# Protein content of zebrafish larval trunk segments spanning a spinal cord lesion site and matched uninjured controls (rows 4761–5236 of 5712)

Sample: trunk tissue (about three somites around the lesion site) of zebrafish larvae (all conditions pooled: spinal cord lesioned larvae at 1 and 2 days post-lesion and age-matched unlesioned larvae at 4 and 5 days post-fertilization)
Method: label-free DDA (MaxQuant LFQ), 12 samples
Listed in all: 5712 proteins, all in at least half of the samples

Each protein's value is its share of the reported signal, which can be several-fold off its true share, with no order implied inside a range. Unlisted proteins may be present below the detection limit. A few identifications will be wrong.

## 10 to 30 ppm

| gene | description |
| --- | --- |
| A0A0G2L8S7 | Uncharacterized protein |
| acox3 | Acyl-coenzyme A oxidase |
| ahr2 | Aryl hydrocarbon receptor 2 |
| arhgef6 | Rac/Cdc42 guanine nucleotide exchange factor (GEF) 6 |
| atg7 | Ubiquitin-like modifier-activating enzyme ATG7 |
| atp2b3a | Calcium-transporting ATPase |
| bud31 | Protein BUD31 homolog |
| BX323064.1 | Reticulophagy regulator 1 |
| chm | Rab proteins geranylgeranyltransferase component A |
| cntn1a | Contactin-1a |
| coa6 | Cytochrome c oxidase assembly factor 6 |
| col4a2 | Collagen, type IV, alpha 2 |
| cox15 | Cytochrome c oxidase assembly homolog 15 (yeast) |
| cpda | Carboxypeptidase D, a |
| crlf3 | Cytokine receptor-like factor 3 |
| csnk2a2a | Casein kinase 2, alpha prime polypeptide a |
| cyp3c1 | Cytochrome P450, family 3, subfamily c, polypeptide 1 |
| cyp4t8 | Cytochrome P450, family 4, subfamily T, polypeptide 8 |
| ddx55 | ATP-dependent RNA helicase DDX55 |
| ddx56 | DEAD (Asp-Glu-Ala-Asp) box helicase 56 |
| dhrs13a.1 | Dehydrogenase/reductase (SDR family) member 13a, tandem duplicate 1 |
| diaph2 | Diaphanous-related formin 2 |
| dyrk1b | Dual-specificity tyrosine-(Y)-phosphorylation-regulated kinase 1B |
| egfl6 | EGF-like-domain, multiple 6 |
| egfra | Epidermal growth factor receptor a (erythroblastic leukemia viral (v-erb-b) oncogene homolog, avian) |
| erc1b | Si:dkey-222l13.1 |
| exosc7 | Exosome component 7 |
| fam169aa | Family with sequence similarity 169 member Aa |
| fam76b | Protein FAM76B |
| fynrk | Tyrosine-protein kinase |
| gipc1 | GAIP c-terminus interacting protein 1 |
| git2b | G protein-coupled receptor kinase-interacting ArfGAP 2b |
| gpm6bb | DMgamma2 |
| gpn1 | GPN-loop GTPase |
| gtpbp6 | GTP-binding protein 6 (putative) |
| hccsa.1 | Cytochrome c heme lyase |
| hhatlb | Hedgehog acyltransferase-like, b |
| hook1 | Protein Hook homolog 1 |
| iba57 | Iron-sulfur cluster assembly factor IBA57, mitochondrial |
| klc1a | Kinesin light chain |
| klhdc4 | Kelch domain-containing 4 |
| kynu | Kynureninase |
| LOC100004582 | Uncharacterized protein |
| LOC100330651 | Collagen, type XIX, alpha 1 |
| LOC100331497 | U2 small nuclear ribonucleoprotein auxiliary factor 35 kDa subunit-related protein 1-like |
| LOC100535615 | Target of myb1 like 2 membrane trafficking protein |
| LOC556199 | Phosphorylase b kinase regulatory subunit |
| LOC569045 | WD repeat domain 44 |
| lpcat2 | Lysophosphatidylcholine acyltransferase 2 |
| lrrc1 | Leucine-rich repeat-containing 1 |
| mgll | Monoglyceride lipase |
| mms19 | MMS19 nucleotide excision repair protein homolog |
| mrpl33 | Mitochondrial ribosomal protein L33 |
| mrpl51 | Large ribosomal subunit protein mL51 |
| muc5.1 | Mucin 5.1, oligomeric mucus/gel-forming |
| mustn1 | Musculoskeletal, embryonic nuclear protein 1b |
| ncapg | Non-SMC condensin I complex, subunit G |
| ncor1 | Nuclear receptor corepressor 1 |
| nr3c1 | Glucocorticoid receptor |
| nt5e | 5-nucleotidase, ecto (CD73) |
| nufip2 | Nuclear FMR1-interacting protein 2 |
| nup88 | Nucleoporin 88 |
| pagr1 | PAXIP1-associated glutamate-rich protein 1 |
| pdf | Peptide deformylase |
| pi4kaa | Phosphatidylinositol 4-kinase, catalytic, alpha a |
| pik3r1 | Phosphoinositide-3-kinase, regulatory subunit 1 (alpha) |
| pola2 | DNA polymerase alpha subunit B |
| ppil2 | Peptidylprolyl isomerase (cyclophilin)-like 2 |
| prnprs3 | Prion protein,-related sequence 3 |
| ranbp3a | RAN-binding protein 3a |
| rbm42 | RNA-binding protein 42 |
| rhogb | Ras homolog family member Gb |
| rpap1 | RNA polymerase II-associated protein 1 |
| rptor | Regulatory-associated protein of MTOR, complex 1 |
| shbg | Sex hormone-binding globulin |
| si:ch1073-15f12.3 | Si:ch1073-15f12.3 |
| si:ch211-125e6.5 | Si:ch211-125e6.5 |
| si:ch211-196f5.2 |  |
| si:ch73-249k16.4 | Sec1 family domain-containing 2 |
| si:ch73-91k6.2 | Alpha-1,6-mannosyl-glycoprotein 2-beta-N-acetylglucosaminyltransferase |
| si:dkey-23p11.2 | WASH complex subunit 4 |
| si:dkey-90m5.4 | Si:dkey-90m5.4 |
| smap1 | Small ArfGAP 1 |
| snx8a | Sorting nexin 8a |
| surf2 | Surfeit 2 |
| synpo | Synaptopodin |
| tab1 | TGF-beta-activated kinase 1/MAP3K7-binding protein 1 |
| thumpd1 | THUMP domain-containing 1 |
| thumpd3 | THUMP domain-containing 3 |
| tkfc | Triokinase/FMN cyclase |
| tra2b | Transformer 2 beta homolog |
| trappc1 | Trafficking protein particle complex subunit |
| ttc19 | Tetratricopeptide repeat protein 19, mitochondrial |
| txlna | Taxilin alpha |
| ubac1 | UBA domain-containing 1 |
| ublcp1 | Ubiquitin-like domain-containing CTD phosphatase 1 |
| vps35l | VPS35 endosomal protein-sorting factor-like |
| wu:fu71h07 |  |
| ythdf2 | YTH domain-containing family protein 2 |
| zc3h7a | Zinc finger CCCH-type-containing 7A |
| zgc:109753 | Fish-egg lectin-like isoform X1 |

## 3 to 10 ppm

| symbol | name |
| --- | --- |
| A0A0G2L559 | Dynamin-type G domain-containing protein |
| abcb10 | ATP-binding cassette, sub-family B (MDR/TAP), member 10 |
| abcg2c | ATP-binding cassette, sub-family G (WHITE), member 2c |
| abhd12 | Lysophosphatidylserine lipase ABHD12 |
| acaa1 | Acaa1 protein |
| ada2a | Adenosine deaminase 2-A |
| adnp2b | ADNP homeobox 2b |
| aebp1 | AE-binding protein 1 |
| afap1l2 | Actin filament-associated protein 1-like 2 |
| angptl2b | Angiopoietin-like 2b |
| ankmy2a | Ankyrin repeat and MYND domain-containing 2a |
| ap1m2 | AP-1 complex subunit mu-2 |
| apaf1 | Apoptotic protease-activating factor 1 |
| arl2 | ADP-ribosylation factor-like 2 |
| arl6ip5a | PRA1 family protein |
| arpin | Arpin |
| as3mt | Arsenite methyltransferase |
| aspn | Asporin |
| atf7a | Cyclic AMP-dependent transcription factor ATF-7 |
| b4galt1l | Beta-1,4-galactosyltransferase 1 |
| baxb | BCL2-associated X, apoptosis regulator b |
| baz2a | Bromodomain adjacent to zinc finger domain, 2A |
| bcl10 | BCL10 immune-signaling adaptor |
| bcl7a | B-cell CLL/lymphoma 7 protein family member A |
| bcl9 | BCL9 transcription coactivator |
| bdh1 | 3-hydroxybutyrate dehydrogenase, type 1 |
| bin1a | Bridging integrator 1a |
| bmp1a | Metalloendopeptidase |
| bola1 | BolA family member 1 |
| BX927294.1 | Poly (ADP-ribose) glycohydrolase a |
| c2h1orf27 | Odr-4 GPCR localization factor homolog |
| CABZ01034126.1 | Gigaxonin |
| cadm4 | Cell adhesion molecule 4 |
| ccdc43 | Coiled-coil domain-containing protein 43 |
| ccdc51 | Coiled-coil domain-containing 51 |
| ccz1 | Vacuolar fusion protein CCZ1 homolog |
| cdc37 | Cell division cycle 37 homolog (S. cerevisiae) |
| cdkal1 | Threonylcarbamoyladenosine tRNA methylthiotransferase |
| cers2b | Ceramide synthase 2b |
| cfb | Complement factor B |
| chadlb | Chondroadherin-like b |
| chd1 | Chromodomain helicase DNA-binding protein 1 |
| chd1l | Chromodomain-helicase-DNA-binding protein 1-like |
| chd7 | Chromodomain helicase DNA-binding protein 7 |
| chuk | Inhibitor of nuclear factor kappa-B kinase subunit alpha |
| clpxb | Caseinolytic mitochondrial matrix peptidase chaperone subunit Xb |
| cluha | Clustered mitochondria protein homolog |
| cnot10 | CCR4-NOT transcription complex subunit 10 |
| cnot11 | CCR4-NOT transcription complex subunit 11 |
| cntfr | Ciliary neurotrophic factor receptor |
| cog6 | Conserved oligomeric Golgi complex subunit 6 |
| commd2 | COMM domain-containing 2 |
| commd8 | COMM domain-containing 8 |
| cox6a2 | Cytochrome c oxidase subunit |
| cox7a1 | Cytochrome c oxidase subunit 7A1, mitochondrial |
| cpt1b | Carnitine palmitoyltransferase 1B (muscle) |
| CR847496.2 |  |
| cryzl1 | Crystallin, zeta (Quinone reductase)-like 1 |
| ctbs | Chitobiase, di-N-acetyl- |
| ctssb.2 | Cathepsin S, ortholog 2, tandem duplicate 2 |
| cyfip2 | Cytoplasmic FMR1-interacting protein |
| dars2 | Aspartyl-tRNA synthetase 2, mitochondrial |
| ddx52 | DEAD (Asp-Glu-Ala-Asp) box polypeptide 52 |
| dennd4c | DENN/MADD domain-containing 4C |
| dhx38 | DEAH (Asp-Glu-Ala-His) box polypeptide 38 |
| dip2ba | Disco-interacting protein 2 homolog B-A |
| DKEY-63J1.3-001 | Novel protein similar to verebrate palmitoyl-protein thioesterase 2 (PPT2) |
| dohh | Deoxyhypusine hydroxylase |
| dph5 | Diphthamide biosynthesis 5 |
| dph6 | Diphthine--ammonia ligase |
| dtd2 | D-aminoacyl-tRNA deacylase 2 |
| dtna | Dystrobrevin |
| dusp12 | Dual-specificity phosphatase 12 |
| ecm2 | Extracellular matrix protein 2, female organ and adipocyte-specific |
| ecsit | Evolutionarily conserved signaling intermediate in Toll pathway, mitochondrial |
| eif4g3a | Eukaryotic translation initiation factor 4 gamma, 3a |
| eipr1 | EARP-interacting protein homolog |
| emc4 | ER membrane protein complex subunit 4 |
| eml3 | EMAP-like 3 |
| ep300b | E1A-binding protein p300 b |
| ep400 | E1A-binding protein p400 |
| epb41l3a | Erythrocyte membrane protein band 4.1-like 3a |
| epdl1 | Ependymin-like 1 |
| ephb4b | Ephrin type-B receptor 4b |
| eps15l1b | Epidermal growth factor receptor pathway substrate 15 like 1 |
| esyt1a | Extended synaptotagmin-like protein 1a |
| exoc3 | Exocyst complex component 3 |
| exoc6 | Exocyst complex component |
| exosc9 | Exosome complex component RRP45 |
| fam151b | Family with sequence similarity 151 member B |
| fam91a1 | Protein FAM91A1 |
| fbln1 | Fibulin-1 |
| fkbp10a | Peptidylprolyl isomerase |
| fmnl2a | Formin-like 2a |
| fnbp1b | Formin-binding protein 1b |
| fntb | Protein farnesyltransferase subunit beta |
| focad | Focadhesin |
| foxp4 | Forkhead box P4 |
| ftcd | Formimidoyltransferase cyclodeaminase |
| fxn | Frataxin |
| gatd1 | Glutamine amidotransferase-like class 1 domain-containing protein 1 |
| gatsl2 | Cytosolic arginine sensor for mTORC1 subunit 2 |
| gga3a | Golgi-associated, gamma adaptin ear-containing, ARF-binding protein 3a |
| ggcx | Gamma-glutamyl carboxylase |
| git1 | G protein-coupled receptor kinase-interacting ArfGAP 1 |
| glb1 | Beta-galactosidase |
| gldc | Glycine dehydrogenase (decarboxylating) |
| glipr2l | GLI pathogenesis-related 2,-like |
| glmna | Glomulin, FKBP-associated protein a |
| glmp | Glycosylated lysosomal membrane protein |
| glula | Glutamine synthetase |
| gnpat | Glyceronephosphate O-acyltransferase |
| golph3 | Golgi phosphoprotein 3 |
| gpkow | G-patch domain and KOW motifs-containing protein |
| h1l1 | Histone H1 |
| hapln3 | Hyaluronan and proteoglycan link protein 3 |
| hdac6 | Histone deacetylase 6 |
| helz | Probable helicase with zinc finger domain |
| homer3 | Homer scaffold protein 3b |
| hpf1 | Histone PARylation factor 1 |
| hs2st1a | Heparan sulfate 2-O-sulfotransferase 1 |
| hsd17b14 | Hydroxysteroid (17-beta) dehydrogenase 14 |
| hsd17b7 | Hydroxysteroid (17-beta) dehydrogenase 7 |
| hspa13 | Heat shock protein 70 family, member 13 |
| htra1b | Serine protease HTRA1B |
| igf1ra | Tyrosine-protein kinase receptor |
| ikbkap | Elongator complex protein 1 |
| ikbkg | Inhibitor of nuclear factor kappa B kinase regulatory subunit gamma |
| il23r | Interleukin 23 receptor |
| im:6907928 | Bromodomain adjacent to zinc finger domain, 1A |
| im:7155308 | Si:dkey-178k16.1 |
| ints9 | Integrator complex subunit 9 |
| irak1 | Interleukin-1 receptor-associated kinase 1 |
| irf6 | Interferon regulatory factor 6 |
| itfg3 | Family with sequence similarity 234 member A |
| itgb1b.2 | Integrin beta |
| itgb2 | Integrin beta |
| kmt2d | Lysine (K)-specific methyltransferase 2D |
| krt1-19d | Keratin, type 1, gene 19d |
| lad1 | Ladinin |
| lamp5 | Lysosome-associated membrane glycoprotein 5 |
| lcat | Lecithin-cholesterol acyltransferase |
| ldhd | Probable D-lactate dehydrogenase, mitochondrial |
| lims2 | LIM domain-containing protein |
| lin28a | Protein lin-28 homolog A |
| llgl1 | LLGL scribble cell polarity complex component 1 |
| LOC101882228 | FH2 domain-containing protein |
| LOC101884193 | Prenylcysteine oxidase 1-like |
| LOC103911589 | Uncharacterized LOC103911589 |
| LOC560222 | tRNA methyltransferase 10A |
| LOC560371 | Uncharacterized protein |
| LOC563265 | Si:dkey-34l15.1 |
| LOC568033 | Synaptic vesicle glycoprotein 2A |
| LOC792822 | Spindlin a |
| lpcat4 | Lysophosphatidylcholine acyltransferase 4 |
| lpin1 | Lipin 1 |
| ly75 | Lymphocyte antigen 75 |
| macrod1 | Mono-ADP ribosylhydrolase 1 |
| map1b | Microtubule-associated protein 1B |
| map3k15 | Mitogen-activated protein kinase kinase kinase 15 |
| map4k5 | Mitogen-activated protein kinase kinase kinase kinase 5 |
| mapk10 | Mitogen-activated protein kinase |
| mapk14b | Mitogen-activated protein kinase 14B |
| mark2a | Non-specific serine/threonine protein kinase |
| mavs | Mitochondrial antiviral-signaling protein |
| mbd1b | Methyl-CpG-binding domain protein 1b |
| med13a | Mediator of RNA polymerase II transcription subunit 13 |
| med22 | Mediator of RNA polymerase II transcription subunit 22 |
| metap2a | Methionine aminopeptidase 2 |
| mettl15 | Methyltransferase-like 15 |
| mical1 | [F-actin]-monooxygenase mical1 |
| minpp1b | Multiple inositol-polyphosphate phosphatase 1b |
| mllt11 | Protein AF1q |
| mpdu1b | Mannose-P-dolichol utilization defect 1 protein homolog |
| mpzl2b | Epithelial V-like antigen 1 |
| mrc1b | Mannose receptor, C type 1b |
| mre11a | Double-strand break repair protein |
| msh6 | DNA mismatch repair protein |
| mt-nd4 | NADH-ubiquinone oxidoreductase chain 4 |
| mtmr9 | Myotubularin-related protein 9 |
| muc13b | Mucin 13b, cell surface-associated |
| myo1d | Unconventional myosin-Id |
| myo1f | Myosin IF |
| myo9b | Myosin IXb |
| mzt2 | Mitotic-spindle organizing protein 2 |
| natd1 | Protein NATD1 |
| nbas | NBAS subunit of NRZ tethering complex |
| ncam2 | Cell adhesion molecule OCAM |
| ncapg2 | Condensin-2 complex subunit G2 |
| ncaph | Condensin complex subunit 2 |
| nck2b | Cytoplasmic protein |
| nedd4a | E3 ubiquitin-protein ligase |
| neurl2 | Neuralized E3 ubiquitin protein ligase 2 |
| nlrc3l | NLR family, CARD domain-containing 3-like |
| nmt1b | Glycylpeptide N-tetradecanoyltransferase |
| nosip | Nitric oxide synthase-interacting protein |
| nsa2 | NSA2 ribosome biogenesis homolog (S. cerevisiae) |
| nudt12 | Nudix (nucleoside diphosphate-linked moiety X)-type motif 12 |
| nudt3b | Nudix (nucleoside diphosphate-linked moiety X)-type motif 3b |
| nup160 | Nucleoporin 160 |
| nxf1 | Nuclear RNA export factor 1 |
| olfm4.2 | Si:ch211-173a9.6 |
| palmda | Palmdelphin a |
| pard3ba | Par-3 family cell polarity regulator beta a |
| pbldp | Phenazine biosynthesis-like protein domain containing pseudogene |
| pcdh1b | Protocadherin 1b |
| pde6d | Retinal rod rhodopsin-sensitive cGMP 3,5-cyclic phosphodiesterase subunit delta |
| pdxdc1 | Pyridoxal-dependent decarboxylase domain-containing protein 1 |
| pex14 | Peroxin-14 |
| phc2b | Histone H2A |
| phkg1a | Phosphorylase kinase, gamma 1a (muscle) |
| pias4a | E3 SUMO-protein ligase PIAS4-A |
| pigq | Phosphatidylinositol glycan anchor biosynthesis, class Q |
| pir | Pirin |
| pisd | Phosphatidylserine decarboxylase proenzyme, mitochondrial |
| piwil1 | Piwi-like protein 1 |
| pkp1b | Plakophilin 1b |
| pla2g4a | Cytosolic phospholipase A2 |
| plekhf2 | Pleckstrin homology domain-containing family F member 2 |
| plxdc2 | Plexin domain-containing 2 |
| plxna3 | Plexin A3 |
| plxnb1b | Plexin b1b |
| pnpla7a | Chloride intracellular channel 3 |
| polr1a | DNA-directed RNA polymerase subunit |
| polr1b | DNA-directed RNA polymerase I subunit RPA2 |
| ppat | Amidophosphoribosyltransferase |
| ppp2r5cb | Serine/threonine protein phosphatase 2A regulatory subunit |
| prcc | Proline-rich mitotic checkpoint control factor |
| prim2 | DNA primase large subunit |
| prss59.1 | Serine protease 59, tandem duplicate 1 |
| pspc1 | Paraspeckle component 1 |
| ptena | Phosphatidylinositol 3,4,5-trisphosphate 3-phosphatase and dual-specificity protein phosphatase PTEN |
| ptk2aa | Protein tyrosine kinase 2aa |
| ptpmt1 | Protein tyrosine phosphatase mitochondrial 1 |
| ptpn23a | Protein tyrosine phosphatase, non-receptor type 23, a |
| qtrt1 | Queuine tRNA-ribosyltransferase catalytic subunit 1 |
| r3hcc1l | R3H domain and coiled-coil-containing 1-like |
| rab22a | RAB22A, member RAS oncogene family |
| rab9a | RAB9A, member RAS oncogene family |
| rbbp5 | Retinoblastoma-binding protein 5 |
| rbbp6 | Retinoblastoma-binding protein 6 |
| rbm14b | RNA-binding motif protein 14b |
| rbm17 | RNA-binding motif protein 17 |
| rbm47 | RNA-binding protein 47 |
| rbp5 | Retinol-binding protein 1a, cellular |
| rfc2 | Replication factor C (activator 1) 2 |
| rhbdf1 | Inactive rhomboid protein 1 |
| riok2 | RIO kinase 2 (Yeast) |
| rnf123 | Ring finger protein 123 |
| rpf1 | Ribosome production factor 1 |
| rph3ab | Rabphilin 3A homolog (mouse), b |
| rrp1 | Ribosomal RNA-processing 1 |
| rrp7a | Ribosomal RNA-processing 7 homolog A |
| rxrba | Retinoic acid receptor RXR-beta-A |
| sbf1 | SET-binding factor 1 |
| scly | Selenocysteine lyase |
| sepw1 | Selenoprotein W, 1 |
| serping1 | Serpin peptidase inhibitor, clade G (C1 inhibitor), member 1 |
| setdb1b | Histone-lysine N-methyltransferase SETDB1-B |
| si | P-type domain-containing protein |
| si:ch211-106a19.1 | Oxysterol-binding protein |
| si:ch211-160d20.3 | Si:ch211-160d20.3 |
| si:ch211-194m7.3 |  |
| si:ch211-201h21.5 | Si:ch211-201h21.5 |
| si:ch211-204c21.1 |  |
| si:ch211-206k20.5 | Mitochondrial transcription rescue factor 1 |
| si:ch211-213a13.1 | Carcinoembryonic antigen-related cell adhesion molecule 1 |
| si:ch211-239f4.6 | Mucin, multiple PTS and SEA group, member 1 |
| si:ch211-244b2.1 | Novel protein |
| si:ch211-253h3.1 | ABR activator of RhoGEF and GTPase |
| si:ch211-266o15.1 | Si:ch211-266o15.1 |
| si:ch73-334d15.1 | UDP-glucuronosyltransferase |
| si:dkey-103i16.1 | PPFIA-binding protein 1b |
| si:dkey-182g1.2 | Si:dkey-182g1.2 |
| si:dkey-275b16.2 | Si:dkey-275b16.2 |
| si:dkey-74k8.3 | Si:dkey-74k8.3 |
| si:dkey-7l6.4 | Solute carrier organic anion transporter family member 5A1a |
| si:dkey-7o6.3 | Amine oxidase |
| si:dkeyp-55f12.3 | Si:dkeyp-55f12.3 |
| si:dkeyp-77c8.1 | Si:dkeyp-77c8.1 |
| si:dkeyp-77c8.5 | Si:dkeyp-77c8.5 |
| slc12a7b | Solute carrier family 12 member 7b |
| slc4a10b | Anion exchange protein |
| sntb2 | Syntrophin, beta 2 |
| snx18a | Sorting nexin |
| sox6 | SRY-box containing protein 6 |
| spartb | Spartin b |
| specc1 | Sperm antigen with calponin homology and coiled-coil domains 1 |
| srgap1 | SLIT-ROBO Rho GTPase-activating protein 1a |
| srgap2 | SLIT-ROBO Rho GTPase-activating protein 2 |
| srp19 | Signal recognition particle 19 |
| ss18 | SS18 subunit of BAF chromatin-remodeling complex |
| stab2 | Stabilin 2 |
| stambpa | STAM-binding protein-like A |
| stard10 | StAR-related lipid transfer (START) domain-containing 10 |
| stk10 | Serine/threonine-protein kinase 10 |
| stk24b | Serine/threonine kinase 24b (STE20 homolog, yeast) |
| stoml3b | Stomatin (EPB72)-like 3b |
| strip1 | Striatin-interacting protein 1 homolog |
| stx3a | Syntaxin 3A |
| sult1st6 | Sulfotransferase |
| sult3st2 | Sulfotransferase |
| swap70b | Switching B cell complex subunit SWAP70b |
| taf6 | TAF6 RNA polymerase II, TATA box-binding protein (TBP)-associated factor |
| tango2 | Transport and golgi organization 2 homolog (Drosophila) |
| tarbp2 | RISC-loading complex subunit tarbp2 |
| tars3 | Threonyl-tRNA synthetase-like 2 |
| tatdn1 | Deoxyribonuclease TATDN1 |
| tha1 | Threonine aldolase 1 |
| thbs1a | Thrombospondin 1a |
| thoc7 | THO complex subunit 7 homolog |
| tmed5 | Transmembrane emp24 protein transport domain containing 5 |
| tmed8 | Transmembrane p24-trafficking protein 8 |
| tom1 | Target of myb1 membrane-trafficking protein |
| top2a | DNA topoisomerase 2 |
| top3b | DNA topoisomerase |
| tor1 | Torsin |
| tp53i11a | Tumor protein p53-inducible protein 11a |
| tpte | Transmembrane phosphatase with tensin homology |
| trappc11 | Trafficking protein particle complex subunit 11 |
| trappc6bl | Trafficking protein particle complex 6b-like |
| trrap | Transformation/transcription domain-associated protein |
| tspan7b | Tetraspanin |
| tspan9a | Tetraspanin |
| u2surp | U2 snRNP-associated SURP domain-containing |
| ube2ka | Ubiquitin-conjugating enzyme E2Ka (UBC1 homolog, yeast) |
| ubr1 | E3 ubiquitin-protein ligase |
| ubr2 | E3 ubiquitin-protein ligase |
| ubr7 | Ubiquitin protein ligase E3 component n-recognin 7 |
| ubtfl | Upstream-binding transcription factor,-like |
| ubxn7 | UBX domain protein 7 |
| uckl1b | Uridine-cytidine kinase |
| ucma | Unique cartilage matrix-associated protein |
| ugt5a1 | UDP-glucuronosyltransferase |
| urb2 | Unhealthy ribosome biogenesis protein 2 homolog |
| usp28 | Ubiquitin-specific peptidase 28 |
| utp11l | U3 small nucleolar RNA-associated protein 11 |
| vaspa | Vasodilator-stimulated phosphoprotein a |
| vdrb | Vitamin D3 receptor B |
| vps16 | Vacuolar protein sorting-associated protein 16 homolog |
| vps37a | VPS37A subunit of ESCRT-I |
| vsig10 | V-set and immunoglobulin domain-containing protein 10 |
| vtg3 | Vitellogenin 3, phosvitinless |
| vtg4 | Vitellogenin 4 |
| vtnb | Vitronectin b |
| waca | WW domain-containing adapter protein with coiled-coil |
| wapala | WAPL cohesin release factor a |
| washc1 | WASH complex subunit 1 |
| wdhd1 | WD repeat and HMG-box DNA-binding protein 1 |
| wdr48 | WD repeat-containing protein 48 |
| wdr7 | WD repeat domain 7 |
| wipi2 | WD repeat domain, phosphoinositide-interacting 2 |
| wu:fi18e02 | Scavenger receptor class B, member 2c |
| xiap | X-linked inhibitor of apoptosis |
| yeats4 | YEATS domain-containing 4 |
| yjefn3 | YjeF N-terminal domain-containing 3 |
| ythdc1 | YTH domain-containing 1 |
| ywhag1 | 14-3-3 protein gamma-1 |
| zc3h13 | Zinc finger CCCH-type-containing 13 |
| zfyve21 | Zinc finger, FYVE domain-containing 21 |
| zgc:112982 | Zgc:112982 |
| zgc:123096 | Matrix AAA peptidase-interacting protein 1 |
| zgc:163098 | Uncharacterized protein LOC100037380 |
| zgc:173994 | Glutathione S-transferase mu tandem duplicate 2 |
| zgc:174895 | adenine phosphoribosyltransferase |
| zgc:193538 | PAXX non-homologous end joining factor |
| zgc:194209 | Uncharacterized protein LOC570908 |
| zgc:55558 | small monomeric GTPase |
| zmat2 | Zinc finger matrin-type protein 2 |
| zmp:0000001082 |  |
| znf395 | Family with sequence similarity 49 member A |
| znf598 | E3 ubiquitin-protein ligase ZNF598 |
| znf618 | Zinc finger protein 618 |
| znf687b | Zinc finger protein 687b |
| znf839 | Zinc finger protein 839 |